# Danio rerio ilf3 – Interleukin enhancer-binding factor 3 homolog

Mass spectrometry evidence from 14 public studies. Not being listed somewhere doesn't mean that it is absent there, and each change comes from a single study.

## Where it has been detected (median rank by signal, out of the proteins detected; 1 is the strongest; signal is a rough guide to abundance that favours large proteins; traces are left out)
retina — rank 51 of 1300 (1 study)
larva — rank 120 of 1300 (1 study)
brain — rank 100 of 800 (1 study)
embryo — rank 400 of 3800 (3 studies, 310 to 1400)
PAC2 cells — rank 640 of 6400 (1 study)
sperm — rank 720 of 4700 (1 study)
gastrointestinal tract — rank 450 of 1700 (1 study)
larval trunk — rank 940 of 5700 (1 study)
endothelial cells — rank 690 of 2000 (1 study)
liver — rank 1200 of 5200 (1 study)
heart — rank 720 of 1200 (1 study)
testis — rank 730 of 1100 (1 study)